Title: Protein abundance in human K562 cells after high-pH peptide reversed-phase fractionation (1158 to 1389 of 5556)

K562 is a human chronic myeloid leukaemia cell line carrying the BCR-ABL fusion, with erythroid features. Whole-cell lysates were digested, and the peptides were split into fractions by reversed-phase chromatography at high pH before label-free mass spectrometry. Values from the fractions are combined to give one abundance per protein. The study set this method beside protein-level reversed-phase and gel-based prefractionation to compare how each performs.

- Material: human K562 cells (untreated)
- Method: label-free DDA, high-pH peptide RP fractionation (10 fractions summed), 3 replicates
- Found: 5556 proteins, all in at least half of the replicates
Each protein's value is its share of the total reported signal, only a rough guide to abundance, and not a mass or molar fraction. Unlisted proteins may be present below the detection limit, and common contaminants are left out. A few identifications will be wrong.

1158. WDR5: 0.015%
1159. FLOT2: 0.015%
1160. SSX2: 0.015%
1161. CHD1: 0.015%
1162. TERF2IP: 0.015%
1163. RFC4: 0.015%
1164. SLK: 0.015%
1165. FANCI: 0.015%
1166. TUBB6: 0.015%
1167. SCFD1: 0.015%
1168. STRN: 0.015%
1169. CYFIP1: 0.015%
1170. UBA3: 0.015%
1171. STK26: 0.015%
1172. MRI1: 0.015%
1173. WDR33: 0.015%
1174. LYPLA1: 0.015%
1175. DNAJC2: 0.015%
1176. ISYNA1: 0.015%
1177. SHTN1: 0.015%
1178. NOL11: 0.015%
1179. PITPNB: 0.015%
1180. ABCF3: 0.015%
1181. DAP3: 0.015%
1182. THUMPD3: 0.015%
1183. HSPA14: 0.015%
1184. TMOD3: 0.015%
1185. RB1CC1: 0.015%
1186. CENPF: 0.015%
1187. RFC5: 0.015%
1188. LRRC59: 0.015%
1189. YTHDF2: 0.015%
1190. TOMM34: 0.015%
1191. PDCD5: 0.015%
1192. ZNF326: 0.015%
1193. SLC25A1: 0.015%
1194. PDHA1: 0.015%
1195. MDC1: 0.015%
1196. RPS24: 0.015%
1197. ASH2L: 0.015%
1198. DNAAF5: 0.015%
1199. DHX16: 0.015%
1200. CLIC2: 0.015%
1201. GSTK1: 0.015%
1202. ARPC1B: 0.015%
1203. SCP2: 0.015%
1204. NMD3: 0.015%
1205. PC: 0.015%
1206. ECI2: 0.015%
1207. ARFGEF1: 0.015%
1208. ACP1: 0.015%
1209. PAPSS1: 0.015%
1210. USP48: 0.014%
1211. MPZL1: 0.014%
1212. SEC13: 0.014%
1213. NIF3L1: 0.014%
1214. WDR48: 0.014%
1215. PRPSAP2: 0.014%
1216. AIMP1: 0.014%
1217. THOC5: 0.014%
1218. SORD: 0.014%
1219. AIMP2: 0.014%
1220. PDAP1: 0.014%
1221. PITRM1: 0.014%
1222. NOL10: 0.014%
1223. SNW1: 0.014%
1224. RBBP5: 0.014%
1225. NCKAP1: 0.014%
1226. TBC1D15: 0.014%
1227. DTYMK: 0.014%
1228. GAR1: 0.014%
1229. PPIF: 0.014%
1230. EEF1E1: 0.014%
1231. NDC80: 0.014%
1232. ABL1: 0.014%
1233. DNAJA2: 0.014%
1234. NPM3: 0.014%
1235. TBCC: 0.014%
1236. PRAME: 0.014%
1237. PGLS: 0.014%
1238. RAP1B: 0.014%
1239. EIF3K: 0.014%
1240. CIAPIN1: 0.014%
1241. UBAC1: 0.014%
1242. PTCD3: 0.014%
1243. ACTR1A: 0.014%
1244. USP47: 0.014%
1245. ADSL: 0.014%
1246. NPLOC4: 0.014%
1247. MRPS22: 0.014%
1248. LASP1: 0.014%
1249. INTS11: 0.014%
1250. TIMM50: 0.014%
1251. SNAP23: 0.014%
1252. TXNL1: 0.014%
1253. PSMB3: 0.014%
1254. PSMD8: 0.014%
1255. CELF1: 0.014%
1256. CORO1B: 0.014%
1257. RPL37A: 0.014%
1258. DDX56: 0.014%
1259. APEH: 0.014%
1260. SFXN1: 0.014%
1261. BRD4: 0.014%
1262. ELAC2: 0.014%
1263. ACY1: 0.014%
1264. SNX2: 0.014%
1265. MARCKSL1: 0.014%
1266. NUTF2: 0.014%
1267. AGK: 0.014%
1268. RNPS1: 0.014%
1269. NUP54: 0.014%
1270. KLC1: 0.014%
1271. TXLNA: 0.014%
1272. TTC4: 0.014%
1273. POLD2: 0.014%
1274. NAA25: 0.014%
1275. TIMM10: 0.014%
1276. TRRAP: 0.014%
1277. HMMR: 0.014%
1278. ATAD2: 0.014%
1279. SRP9: 0.014%
1280. STAT1: 0.014%
1281. RPL24: 0.013%
1282. PLIN2: 0.013%
1283. DPP3: 0.013%
1284. CDC73: 0.013%
1285. PRPF3: 0.013%
1286. NUP50: 0.013%
1287. THUMPD1: 0.013%
1288. ARPC2: 0.013%
1289. TRIP13: 0.013%
1290. PIN1: 0.013%
1291. GTF2F1: 0.013%
1292. PARVB: 0.013%
1293. LTN1: 0.013%
1294. OXSR1: 0.013%
1295. CAPNS1: 0.013%
1296. AP3B1: 0.013%
1297. KPNA6: 0.013%
1298. SPC25: 0.013%
1299. GATAD2A: 0.013%
1300. NHERF1: 0.013%
1301. DIS3: 0.013%
1302. RBM10: 0.013%
1303. LARS2: 0.013%
1304. ASCC3: 0.013%
1305. SNCG: 0.013%
1306. PITHD1: 0.013%
1307. CPSF7: 0.013%
1308. COX5B: 0.013%
1309. BUB1B: 0.013%
1310. IDH3B: 0.013%
1311. CIRBP: 0.013%
1312. GLOD4: 0.013%
1313. PDCD10: 0.013%
1314. FHOD1: 0.013%
1315. THOC7: 0.013%
1316. NUDT4: 0.013%
1317. PDLIM7: 0.013%
1318. SF3B4: 0.013%
1319. DDI2: 0.013%
1320. RFC3: 0.013%
1321. FN1: 0.013%
1322. USP36: 0.013%
1323. GTPBP4: 0.013%
1324. COIL: 0.013%
1325. HTATIP2: 0.013%
1326. HERC2: 0.013%
1327. TOP1: 0.013%
1328. TES: 0.013%
1329. UTP4: 0.013%
1330. ATP5ME: 0.013%
1331. TSN: 0.013%
1332. SNX3: 0.013%
1333. OCIAD1: 0.013%
1334. PFDN5: 0.013%
1335. GRWD1: 0.013%
1336. BABAM1: 0.013%
1337. NOL9: 0.013%
1338. RRM2: 0.013%
1339. LIN28B: 0.013%
1340. XPNPEP1: 0.013%
1341. RHOG: 0.013%
1342. SUMO3: 0.013%
1343. POLA1: 0.013%
1344. PAFAH1B1: 0.013%
1345. CAVIN1: 0.013%
1346. PRPF31: 0.013%
1347. MTOR: 0.013%
1348. JPT2: 0.013%
1349. BYSL: 0.013%
1350. CNOT3: 0.013%
1351. AP1M1: 0.013%
1352. UFD1: 0.013%
1353. CSNK1A1: 0.012%
1354. KIDINS220: 0.012%
1355. TXNDC9: 0.012%
1356. PFKL: 0.012%
1357. RPA2: 0.012%
1358. YLPM1: 0.012%
1359. BAZ1B: 0.012%
1360. CDC45: 0.012%
1361. MAP2K2: 0.012%
1362. PRKAR2B: 0.012%
1363. SCRIB: 0.012%
1364. TXNDC17: 0.012%
1365. FHL3: 0.012%
1366. SEPTIN7: 0.012%
1367. UBR2: 0.012%
1368. CAPN2: 0.012%
1369. H4C1: 0.012%
1370. SUCLA2: 0.012%
1371. PPP3CA: 0.012%
1372. PBK: 0.012%
1373. CSNK2B: 0.012%
1374. CDK6: 0.012%
1375. POLR2H: 0.012%
1376. C9orf78: 0.012%
1377. AAAS: 0.012%
1378. CNBP: 0.012%
1379. AP1G1: 0.012%
1380. SDHB: 0.012%
1381. PPP5C: 0.012%
1382. TKFC: 0.012%
1383. DHX38: 0.012%
1384. USP8: 0.012%
1385. KNTC1: 0.012%
1386. NIPSNAP3A: 0.012%
1387. DECR1: 0.012%
1388. SNRPE: 0.012%
1389. TTC27: 0.012%